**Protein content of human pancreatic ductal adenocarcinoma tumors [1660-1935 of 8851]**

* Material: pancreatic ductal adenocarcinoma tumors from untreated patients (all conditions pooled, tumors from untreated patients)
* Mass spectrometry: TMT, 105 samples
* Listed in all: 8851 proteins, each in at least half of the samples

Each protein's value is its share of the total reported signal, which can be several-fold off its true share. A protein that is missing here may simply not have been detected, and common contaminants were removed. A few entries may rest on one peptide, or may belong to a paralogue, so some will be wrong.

| rank | gene | description | share (ppm) |
| --- | --- | --- | --- |
| 1660 | COL4A2 | Collagen alpha-2(IV) chain | 120 |
| 1661 | PDGFRB | Platelet-derived growth factor receptor beta | 120 |
| 1662 | EEFSEC | Selenocysteine-specific elongation factor | 120 |
| 1663 | CDC27 | Cell division cycle protein 27 homolog | 120 |
| 1664 | EPS15 | Epidermal growth factor receptor substrate 15 | 120 |
| 1665 | IL16 | Pro-interleukin-16 | 120 |
| 1666 | PPP1CB | Serine/threonine-protein phosphatase PP1-beta catalytic subunit | 120 |
| 1667 | EIF2AK2 | Interferon-induced, double-stranded RNA-activated protein kinase | 120 |
| 1668 | MTAP | S-methyl-5'-thioadenosine phosphorylase | 120 |
| 1669 | C11orf54 | Ester hydrolase C11orf54 | 120 |
| 1670 | USP7 | Ubiquitin carboxyl-terminal hydrolase 7 | 120 |
| 1671 | SUN1 | SUN domain-containing protein 1 | 120 |
| 1672 | SUSD2 | Sushi domain-containing protein 2 | 120 |
| 1673 | XRN2 | 5'-3' exoribonuclease 2 | 120 |
| 1674 | THBS4 | Thrombospondin-4 | 120 |
| 1675 | OPA1 | Dynamin-like GTPase OPA1, mitochondrial | 120 |
| 1676 | TGOLN2 | Trans-Golgi network integral membrane protein 2 | 120 |
| 1677 | IL18 | Interleukin-18 | 120 |
| 1678 | LZIC | Protein LZIC | 120 |
| 1679 | EXOC7 | Exocyst complex component 7 | 120 |
| 1680 | ALDH16A1 | Aldehyde dehydrogenase family 16 member A1 | 120 |
| 1681 | PFDN2 | Prefoldin subunit 2 | 120 |
| 1682 | HCFC1 | Host cell factor 1 | 120 |
| 1683 | CPVL | Probable serine carboxypeptidase CPVL | 120 |
| 1684 | MAOA | Amine oxidase [flavin-containing] A | 120 |
| 1685 | ASL | Argininosuccinate lyase | 120 |
| 1686 | ACBD3 | Golgi resident protein GCP60 | 120 |
| 1687 | CARM1 | Histone-arginine methyltransferase CARM1 | 120 |
| 1688 | CPD | Carboxypeptidase D | 120 |
| 1689 | P3H1 | Prolyl 3-hydroxylase 1 | 120 |
| 1690 | ADK | Adenosine kinase | 120 |
| 1691 | FAM114A1 | Protein NOXP20 | 120 |
| 1692 | PYCR1 | Pyrroline-5-carboxylate reductase 1, mitochondrial | 120 |
| 1693 | DRAP1 | Dr1-associated corepressor | 120 |
| 1694 | UBA5 | Ubiquitin-like modifier-activating enzyme 5 | 120 |
| 1695 | CD47 | Leukocyte surface antigen CD47 | 120 |
| 1696 | OAS2 | 2'-5'-oligoadenylate synthase 2 | 120 |
| 1697 | OSBPL10 | Oxysterol-binding protein-related protein 10 | 120 |
| 1698 | TXLNA | Alpha-taxilin | 120 |
| 1699 | ERAP2 | Endoplasmic reticulum aminopeptidase 2 | 120 |
| 1700 | GLS | Glutaminase kidney isoform, mitochondrial | 120 |
| 1701 | PRKG1 | cGMP-dependent protein kinase 1 | 120 |
| 1702 | SPON1 | Spondin-1 | 120 |
| 1703 | ANAPC7 | Anaphase-promoting complex subunit 7 | 120 |
| 1704 | PARP4 | Protein mono-ADP-ribosyltransferase PARP4 | 120 |
| 1705 | AHCYL1 | S-adenosylhomocysteine hydrolase-like protein 1 | 120 |
| 1706 | NDUFA10 | NADH dehydrogenase [ubiquinone] 1 alpha subcomplex subunit 10, mitochondrial | 120 |
| 1707 | CARS1 | Cysteine--tRNA ligase, cytoplasmic | 120 |
| 1708 | SLC39A11 | Zinc transporter ZIP11 | 120 |
| 1709 | DYNC1LI1 | Cytoplasmic dynein 1 light intermediate chain 1 | 120 |
| 1710 | CNPY3 | Protein canopy homolog 3 | 120 |
| 1711 | H6PD | GDH/6PGL endoplasmic bifunctional protein | 120 |
| 1712 | HSD17B11 | Estradiol 17-beta-dehydrogenase 11 | 120 |
| 1713 | RAB6A | Ras-related protein Rab-6A | 120 |
| 1714 | HBS1L | HBS1-like protein | 120 |
| 1715 | H1-2 | Histone H1.2 | 120 |
| 1716 | TRNT1 | CCA tRNA nucleotidyltransferase 1, mitochondrial | 120 |
| 1717 | GIT2 | ARF GTPase-activating protein GIT2 | 120 |
| 1718 | NOP58 | Nucleolar protein 58 | 120 |
| 1719 | PTPN1 | Tyrosine-protein phosphatase non-receptor type 1 | 120 |
| 1720 | HMGCL | Hydroxymethylglutaryl-CoA lyase, mitochondrial | 120 |
| 1721 | NUP93 | Nuclear pore complex protein Nup93 | 120 |
| 1722 | DNAJC7 | DnaJ homolog subfamily C member 7 | 120 |
| 1723 | HSDL2 | Hydroxysteroid dehydrogenase-like protein 2 | 120 |
| 1724 | PDCD10 | Programmed cell death protein 10 | 120 |
| 1725 | CCAR1 | Cell division cycle and apoptosis regulator protein 1 | 120 |
| 1726 | RNF185 | E3 ubiquitin-protein ligase RNF185 | 120 |
| 1727 | NMI | N-myc-interactor | 120 |
| 1728 | EXOC8 | Exocyst complex component 8 | 120 |
| 1729 | MAOB | Amine oxidase [flavin-containing] B | 120 |
| 1730 | GUSB | Beta-glucuronidase | 120 |
| 1731 | TBL2 | Transducin beta-like protein 2 | 120 |
| 1732 | SYNE2 | Nesprin-2 | 110 |
| 1733 | DNAAF10 | Dynein axonemal assembly factor 10 | 110 |
| 1734 | COPS2 | COP9 signalosome complex subunit 2 | 110 |
| 1735 | CEACAM5 | Cell adhesion molecule CEACAM5 | 110 |
| 1736 | GTF2I | General transcription factor II-I | 110 |
| 1737 | SH3KBP1 | SH3 domain-containing kinase-binding protein 1 | 110 |
| 1738 | PRG2 | Bone marrow proteoglycan | 110 |
| 1739 | GLRX3 | Glutaredoxin-3 | 110 |
| 1740 | TNS3 | Tensin-3 | 110 |
| 1741 | ARFGAP2 | ADP-ribosylation factor GTPase-activating protein 2 | 110 |
| 1742 | NDUFC2 | NADH dehydrogenase [ubiquinone] 1 subunit C2 | 110 |
| 1743 | TRIR | Telomerase RNA component interacting RNase | 110 |
| 1744 | DTNA | Dystrobrevin alpha | 110 |
| 1745 | PARP14 | Protein mono-ADP-ribosyltransferase PARP14 | 110 |
| 1746 | SARG | Specifically androgen-regulated gene protein | 110 |
| 1747 | YAP1 | Transcriptional coactivator YAP1 | 110 |
| 1748 | RBM25 | RNA-binding protein 25 | 110 |
| 1749 | POF1B | Protein POF1B | 110 |
| 1750 | PCSK1N | ProSAAS | 110 |
| 1751 | PDCD6 | Programmed cell death protein 6 | 110 |
| 1752 | GBA1 | Lysosomal acid glucosylceramidase | 110 |
| 1753 | PLXNB2 | Plexin-B2 | 110 |
| 1754 | TAX1BP3 | Tax1-binding protein 3 | 110 |
| 1755 | PAXX | Protein PAXX | 110 |
| 1756 | COPS5 | COP9 signalosome complex subunit 5 | 110 |
| 1757 | MRC2 | C-type mannose receptor 2 | 110 |
| 1758 | VTA1 | Vacuolar protein sorting-associated protein VTA1 homolog | 110 |
| 1759 | SPAG9 | C-Jun-amino-terminal kinase-interacting protein 4 | 110 |
| 1760 | RAD23A | UV excision repair protein RAD23 homolog A | 110 |
| 1761 | ATP2A3 | Sarcoplasmic/endoplasmic reticulum calcium ATPase 3 | 110 |
| 1762 | BCAT1 | Branched-chain-amino-acid aminotransferase, cytosolic | 110 |
| 1763 | RBBP4 | Histone-binding protein RBBP4 | 110 |
| 1764 | CSK | Tyrosine-protein kinase CSK | 110 |
| 1765 | ACOT7 | Cytosolic acyl coenzyme A thioester hydrolase | 110 |
| 1766 | GTF2F1 | General transcription factor IIF subunit 1 | 110 |
| 1767 | PPCS | Phosphopantothenate--cysteine ligase | 110 |
| 1768 | SRSF9 | Serine/arginine-rich splicing factor 9 | 110 |
| 1769 | HOOK3 | Protein Hook homolog 3 | 110 |
| 1770 | PLOD2 | Procollagen-lysine,2-oxoglutarate 5-dioxygenase 2 | 110 |
| 1771 | RRAS | Ras-related protein R-Ras | 110 |
| 1772 | DFFA | DNA fragmentation factor subunit alpha | 110 |
| 1773 | IAH1 | Isoamyl acetate-hydrolyzing esterase 1 homolog | 110 |
| 1774 | FMNL1 | Formin-like protein 1 | 110 |
| 1775 | HINT2 | Adenosine 5'-monophosphoramidase HINT2 | 110 |
| 1776 | PREB | Guanine nucleotide-exchange factor SEC12 | 110 |
| 1777 | SRRM2 | Serine/arginine repetitive matrix protein 2 | 110 |
| 1778 | HTATIP2 | Protein HTATIP2 | 110 |
| 1779 | TCERG1 | Transcription elongation regulator 1 | 110 |
| 1780 | APPL1 | DCC-interacting protein 13-alpha | 110 |
| 1781 | ACOT9 | Acyl-coenzyme A thioesterase 9, mitochondrial | 110 |
| 1782 | TECR | Very-long-chain enoyl-CoA reductase | 110 |
| 1783 | SNRPA1 | U2 small nuclear ribonucleoprotein A' | 110 |
| 1784 | ITPA | Inosine triphosphate pyrophosphatase | 110 |
| 1785 | PTGIS | Prostacyclin synthase | 110 |
| 1786 | EXOC2 | Exocyst complex component 2 | 110 |
| 1787 | PPM1F | Protein phosphatase 1F | 110 |
| 1788 | IGFBP4 | Insulin-like growth factor-binding protein 4 | 110 |
| 1789 | RMDN1 | Regulator of microtubule dynamics protein 1 | 110 |
| 1790 | CD109 | CD109 antigen | 110 |
| 1791 | CRKL | Crk-like protein | 110 |
| 1792 | DNASE2 | Deoxyribonuclease-2-alpha | 110 |
| 1793 | NPLOC4 | Nuclear protein localization protein 4 homolog | 110 |
| 1794 | YBX1 | Y-box-binding protein 1 | 110 |
| 1795 | GNS | N-acetylglucosamine-6-sulfatase | 110 |
| 1796 | GLUL | Glutamine synthetase | 110 |
| 1797 | VAMP8 | Vesicle-associated membrane protein 8 | 110 |
| 1798 | PTK7 | Inactive tyrosine-protein kinase 7 | 110 |
| 1799 | HTATSF1 | 17S U2 SnRNP complex component HTATSF1 | 110 |
| 1800 | ACP1 | Low molecular weight phosphotyrosine protein phosphatase | 110 |
| 1801 | RBX1 | E3 ubiquitin-protein ligase RBX1 | 110 |
| 1802 | OMD | Osteomodulin | 110 |
| 1803 | CRELD2 | Protein disulfide isomerase CRELD2 | 110 |
| 1804 | SNRPF | Small nuclear ribonucleoprotein F | 110 |
| 1805 | COQ7 | NADPH-dependent 3-demethoxyubiquinone 3-hydroxylase, mitochondrial | 110 |
| 1806 | THY1 | Thy-1 membrane glycoprotein | 110 |
| 1807 | CYB5R1 | NADH-cytochrome b5 reductase 1 | 110 |
| 1808 | AP1M1 | AP-1 complex subunit mu-1 | 110 |
| 1809 | SMIM15 | Small integral membrane protein 15 | 110 |
| 1810 | DNAJB11 | DnaJ homolog subfamily B member 11 | 110 |
| 1811 | NUDT5 | ADP-sugar pyrophosphatase | 110 |
| 1812 | HTT | Huntingtin | 110 |
| 1813 | LYPLAL1 | Lysophospholipase-like protein 1 | 110 |
| 1814 | RPLP1 | Large ribosomal subunit protein P1 | 110 |
| 1815 | CHERP | Calcium homeostasis endoplasmic reticulum protein | 110 |
| 1816 | ITGB4 | Integrin beta-4 | 110 |
| 1817 | TRIM29 | Tripartite motif-containing protein 29 | 110 |
| 1818 | IGLV8-61 | Immunoglobulin lambda variable 8-61 | 110 |
| 1819 | SF3B6 | Splicing factor 3B subunit 6 | 110 |
| 1820 | NBEAL2 | Neurobeachin-like protein 2 | 110 |
| 1821 | DNAJC13 | DnaJ homolog subfamily C member 13 | 110 |
| 1822 | TNPO1 | Transportin-1 | 110 |
| 1823 | SYNM | Synemin | 110 |
| 1824 | PSIP1 | PC4 and SFRS1-interacting protein | 110 |
| 1825 | GALNT2 | Polypeptide N-acetylgalactosaminyltransferase 2 | 110 |
| 1826 | MRE11 | Double-strand break repair protein MRE11 | 110 |
| 1827 | MAP1A | Microtubule-associated protein 1A | 110 |
| 1828 | AK4 | Adenylate kinase 4, mitochondrial | 110 |
| 1829 | H1-3 | Histone H1.3 | 110 |
| 1830 | PFDN5 | Prefoldin subunit 5 | 110 |
| 1831 | SPR | Sepiapterin reductase | 110 |
| 1832 | VAC14 | Protein VAC14 homolog | 110 |
| 1833 | COPS3 | COP9 signalosome complex subunit 3 | 110 |
| 1834 | TAPBP | Tapasin | 110 |
| 1835 | ME1 | NADP-dependent malic enzyme | 110 |
| 1836 | ATG7 | Ubiquitin-like modifier-activating enzyme ATG7 | 110 |
| 1837 | ENSG00000257923 |  | 110 |
| 1838 | KIF13B | Kinesin-like protein KIF13B | 110 |
| 1839 | CUL2 | Cullin-2 | 110 |
| 1840 | PSAT1 | Phosphoserine aminotransferase | 110 |
| 1841 | PIP4K2C | Phosphatidylinositol 5-phosphate 4-kinase type-2 gamma | 100 |
| 1842 | EIF2B1 | Translation initiation factor eIF2B subunit alpha | 100 |
| 1843 | IL1RN | Interleukin-1 receptor antagonist protein | 100 |
| 1844 | AKR1C3 | Aldo-keto reductase family 1 member C3 | 100 |
| 1845 | SSH1 | Protein phosphatase Slingshot homolog 1 | 100 |
| 1846 | SART3 | Spliceosome associated factor 3, U4/U6 recycling protein | 100 |
| 1847 | NPTN | Neuroplastin | 100 |
| 1848 | ABCF1 | ATP-binding cassette sub-family F member 1 | 100 |
| 1849 | ARHGAP17 | Rho GTPase-activating protein 17 | 100 |
| 1850 | TBC1D2B | TBC1 domain family member 2B | 100 |
| 1851 | MXRA7 | Matrix-remodeling-associated protein 7 | 100 |
| 1852 | TOM1L2 | TOM1-like protein 2 | 100 |
| 1853 | EIF2A | Eukaryotic translation initiation factor 2A | 100 |
| 1854 | PSMD5 | 26S proteasome non-ATPase regulatory subunit 5 | 100 |
| 1855 | IGLV1-51 | Immunoglobulin lambda variable 1-51 | 100 |
| 1856 | GMPR2 | GMP reductase 2 | 100 |
| 1857 | GMFB | Glia maturation factor beta | 100 |
| 1858 | CRYL1 | Lambda-crystallin homolog | 100 |
| 1859 | ACTG1 | Actin, cytoplasmic 2 | 100 |
| 1860 | EHD1 | EH domain-containing protein 1 | 100 |
| 1861 | CUL3 | Cullin-3 | 100 |
| 1862 | RAE1 | mRNA export factor RAE1 | 100 |
| 1863 | SHFL | Shiftless antiviral inhibitor of ribosomal frameshifting protein | 100 |
| 1864 | RALA | Ras-related protein Ral-A | 100 |
| 1865 | SLC25A6 | ADP/ATP translocase 3 | 100 |
| 1866 | ARMC5 | Armadillo repeat-containing protein 5 | 100 |
| 1867 | CHCHD2 | Coiled-coil-helix-coiled-coil-helix domain-containing protein 2 | 100 |
| 1868 | MAP2K1 | Dual specificity mitogen-activated protein kinase kinase 1 | 100 |
| 1869 | EPS8L2 | Epidermal growth factor receptor kinase substrate 8-like protein 2 | 100 |
| 1870 | IRF2BPL | Probable E3 ubiquitin-protein ligase IRF2BPL | 100 |
| 1871 | DAZAP1 | DAZ-associated protein 1 | 100 |
| 1872 | DOCK7 | Dedicator of cytokinesis protein 7 | 100 |
| 1873 | EPS8L1 | Epidermal growth factor receptor kinase substrate 8-like protein 1 | 100 |
| 1874 | RAC2 | Ras-related C3 botulinum toxin substrate 2 | 100 |
| 1875 | MTA2 | Metastasis-associated protein MTA2 | 100 |
| 1876 | ACAP2 | Arf-GAP with coiled-coil, ANK repeat and PH domain-containing protein 2 | 100 |
| 1877 | HLA-B | HLA class I histocompatibility antigen, B alpha chain | 100 |
| 1878 | ZNF207 | BUB3-interacting and GLEBS motif-containing protein ZNF207 | 100 |
| 1879 | SLIRP | SRA stem-loop-interacting RNA-binding protein, mitochondrial | 100 |
| 1880 | BROX | BRO1 domain-containing protein BROX | 100 |
| 1881 | FARP1 | FERM, ARHGEF and pleckstrin domain-containing protein 1 | 100 |
| 1882 | BZW2 | eIF5-mimic protein 1 | 100 |
| 1883 | PRKCA | Protein kinase C alpha type | 100 |
| 1884 | PPM1A | Protein phosphatase 1A | 100 |
| 1885 | RAD50 | DNA repair protein RAD50 | 100 |
| 1886 | EIF6 | Eukaryotic translation initiation factor 6 | 100 |
| 1887 | P3H3 | Prolyl 3-hydroxylase 3 | 100 |
| 1888 | KANK1 | KN motif and ankyrin repeat domain-containing protein 1 | 100 |
| 1889 | PRKRA | Interferon-inducible double-stranded RNA-dependent protein kinase activator A | 100 |
| 1890 | COX7A2 | Cytochrome c oxidase subunit 7A2, mitochondrial | 100 |
| 1891 | ETFDH | Electron transfer flavoprotein-ubiquinone oxidoreductase, mitochondrial | 100 |
| 1892 | NDUFS3 | NADH dehydrogenase [ubiquinone] iron-sulfur protein 3, mitochondrial | 100 |
| 1893 | ALDH5A1 | Succinate-semialdehyde dehydrogenase, mitochondrial | 100 |
| 1894 | ALOX5 | Polyunsaturated fatty acid 5-lipoxygenase | 100 |
| 1895 | ENSG00000196531 |  | 100 |
| 1896 | PTGFRN | Prostaglandin F2 receptor negative regulator | 100 |
| 1897 | SEC62 | Translocation protein SEC62 | 100 |
| 1898 | NCF2 | Neutrophil cytosol factor 2 | 100 |
| 1899 | ABI3BP | Target of Nesh-SH3 | 100 |
| 1900 | ENO2 | Gamma-enolase | 100 |
| 1901 | TP53BP1 | TP53-binding protein 1 | 100 |
| 1902 | ICAM1 | Intercellular adhesion molecule 1 | 100 |
| 1903 | PES1 | Pescadillo homolog | 100 |
| 1904 | DAG1 | Dystroglycan 1 | 100 |
| 1905 | UBR1 | E3 ubiquitin-protein ligase UBR1 | 100 |
| 1906 | DENR | Density-regulated protein | 100 |
| 1907 | ENOPH1 | Enolase-phosphatase E1 | 100 |
| 1908 | MECP2 | Methyl-CpG-binding protein 2 | 100 |
| 1909 | NDUFS4 | NADH dehydrogenase [ubiquinone] iron-sulfur protein 4, mitochondrial | 100 |
| 1910 | ATXN2L | Ataxin-2-like protein | 100 |
| 1911 | RBMXL1 | RNA binding motif protein, X-linked-like-1 | 100 |
| 1912 | PAFAH1B2 | Platelet-activating factor acetylhydrolase IB subunit alpha2 | 100 |
| 1913 | CTBS | Di-N-acetylchitobiase | 99 |
| 1914 | TIPRL | TIP41-like protein | 99 |
| 1915 | PLEKHA5 | Pleckstrin homology domain-containing family A member 5 | 99 |
| 1916 | AFDN | Afadin | 99 |
| 1917 | PAPSS1 | Bifunctional 3'-phosphoadenosine 5'-phosphosulfate synthase 1 | 99 |
| 1918 | ELOC | Elongin-C | 99 |
| 1919 | PFKM | ATP-dependent 6-phosphofructokinase, muscle type | 99 |
| 1920 | MIX23 | Protein MIX23 | 99 |
| 1921 | TNFAIP8 | Tumor necrosis factor alpha-induced protein 8 | 99 |
| 1922 | XPO7 | Exportin-7 | 99 |
| 1923 | OPA3 | Optic atrophy 3 protein | 99 |
| 1924 | USP15 | Ubiquitin carboxyl-terminal hydrolase 15 | 99 |
| 1925 | RSF1 | Remodeling and spacing factor 1 | 99 |
| 1926 | PACS1 | Phosphofurin acidic cluster sorting protein 1 | 99 |
| 1927 | PON1 | Serum paraoxonase/arylesterase 1 | 99 |
| 1928 | PRPF40A | Pre-mRNA-processing factor 40 homolog A | 99 |
| 1929 | ACSL1 | Long-chain-fatty-acid--CoA ligase 1 | 99 |
| 1930 | GMPPA | Mannose-1-phosphate guanylyltransferase regulatory subunit alpha | 98 |
| 1931 | GUK1 | Guanylate kinase | 98 |
| 1932 | CFL2 | Cofilin-2 | 98 |
| 1933 | C1orf198 | Uncharacterized protein C1orf198 | 98 |
| 1934 | NUP54 | Nucleoporin p54 | 98 |
| 1935 | NIT1 | Deaminated glutathione amidase | 98 |